# NADH-quinone oxidoreductase subunit I (nuoI) in Escherichia coli [P0AFD6]

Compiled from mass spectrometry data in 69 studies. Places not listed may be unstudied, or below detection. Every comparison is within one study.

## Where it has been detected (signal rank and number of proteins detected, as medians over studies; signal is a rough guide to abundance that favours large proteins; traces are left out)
- cultured cells (Escherichia coli with Piromyces finnis) | #340 of 1600 (1 study)
- cultured cells (Escherichia coli with Escherichia virus T7) | #510 of 2700 (1 study)
- biofilm | #590 of 2100 (2 studies, 510 to 670)
- cultured cells | #560 of 1700 (58 studies, middle half 430 to 750)
- adhered cells | #480 of 1000 (1 study)
- cultured cells (Escherichia coli with Escherichia phage hildybeyeler) | #740 of 2400 (1 study)
- cultured cells (Escherichia coli with Eggerthella lenta) | #780 of 1300 (1 study)

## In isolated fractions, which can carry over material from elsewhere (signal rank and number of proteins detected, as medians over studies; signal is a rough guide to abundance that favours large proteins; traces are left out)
- cultured cells, membrane vesicles, gradient fraction 5 | #50 of 2000 (1 study)
- cultured cells, membrane vesicles, gradient fraction 4 | #52 of 2000 (1 study)
- cultured cells, membrane vesicles, gradient fraction 3 | #48 of 1600 (1 study)
- cultured cells, outer membrane | #26 of 400 (1 study)
- cultured cells, membrane vesicles, gradient fraction 6 | #68 of 2000 (1 study)
- cultured cells, membrane vesicles, gradient fraction 2 | #53 of 760 (1 study)
- cultured cells, membrane vesicles, gradient fraction 7 | #99 of 2000 (1 study)
- cultured cells, Tris/Triton X-100-soluble fraction | #88 of 820 (1 study)
- cultured cells, membrane vesicles, gradient fraction 11 | #140 of 1900 (1 study)
- cultured cells, membranes | #160 of 1600 (2 studies, 81 to 240)
- cultured cells, membrane vesicles, gradient fraction 8 | #220 of 2000 (1 study)
- cultured cells, insoluble fraction | #240 of 2000 (2 studies, 140 to 340)
- cultured cells, inclusion bodies | #310 of 1100 (1 study)

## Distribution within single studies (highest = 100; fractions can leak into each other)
- fractions of cultured cells: membrane vesicles, gradient fraction 4 100, membrane vesicles, gradient fraction 3 95, membrane vesicles, gradient fraction 5 81, membrane vesicles, gradient fraction 2 67, down to membrane vesicles 28
- fractions of cultured cells: Tris/Triton X-100-soluble fraction 100, Tris/SDS-soluble fraction 13

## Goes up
- periplasmic hGH production (DsbA signal peptide) vs empty vector [Escherichia coli W3110 Δrha cells carrying a rhamnose-inducible expression vector, grown in LB]: 2.5-fold (n=3)
- periplasmic hGH production (OmpA signal peptide) vs empty vector [Escherichia coli W3110 Δrha cells carrying a rhamnose-inducible expression vector, grown in LB]: 2-fold (n=3)
- aerobic vs anaerobic growth, wild type [Escherichia coli K-12 MG1655 cells grown in MOPS glucose minimal medium]: 1.5-fold (n=3)
- exponential phase vs lag phase [Escherichia coli K-12 DH5α cells grown in M9LB medium]: 1.6-fold (n=3)
- tusA deletion vs wild type [Escherichia coli BW25113 cells grown anaerobically in LB with nitrate]: 1.9-fold (n=3)

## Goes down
- L31 deletion vs wild type [Escherichia coli K-12 MG1655 cells]: 2.5-fold (n=3)
- fur deletion vs wild type, anaerobic growth [uropathogenic Escherichia coli CFT073 cells grown in MOPS glucose minimal medium]: 2.8-fold (n=3)
- fur deletion vs wild type, anaerobic growth [Escherichia coli K-12 MG1655 cells grown in MOPS glucose minimal medium]: 3.5-fold (n=3)
- fur deletion vs wild type, aerobic growth [Escherichia coli K-12 MG1655 cells grown in MOPS glucose minimal medium]: 5.2-fold (n=3)
- 90 min outgrowth vs stationary phase (0 min) [Escherichia coli K-12 cells growing in LB]: 11-fold (n=2)
- early stationary phase vs exponential phase [Escherichia coli K-12 DH5α cells grown in M9LB medium]: 1.4-fold (n=3)
- early stationary phase vs exponential phase [OOPS interphase (protein-RNA adducts) from UV-cross-linked Escherichia coli K-12 DH5α cells grown in M9LB medium]: 1.5-fold (n=3)
- hfq deletion vs wild type [Escherichia coli K-12 MG1655 cells grown in Gutnick minimal medium and nitrogen-starved for 24 h]: 1.8-fold (n=3)
- lon E240K suppressor vs rnpA49 parent, both at 40 C [Escherichia coli K-12 MG1655 cultures]: 1.6-fold (n=2)
- 2,2'-dipyridyl (iron chelation) vs no chelator, in tusA deletion [Escherichia coli BW25113 cells grown anaerobically in LB with nitrate]: 3.5-fold (n=3)
- Resc4 expression vs natural metC expression [soluble fraction of E. coli delta metC cells grown in minimal medium to stationary phase]: 2.1-fold (n=3)

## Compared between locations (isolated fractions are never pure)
- Tris/Triton X-100-soluble fraction vs Tris-soluble fraction [Escherichia coli K-12 MG1655 cells grown in LB to early stationary phase]: quantified only in Triton-soluble (n=3)
- Tris/SDS-soluble fraction vs Tris-soluble fraction [Escherichia coli K-12 MG1655 cells grown in LB to early stationary phase]: quantified only in SDS-soluble (n=3)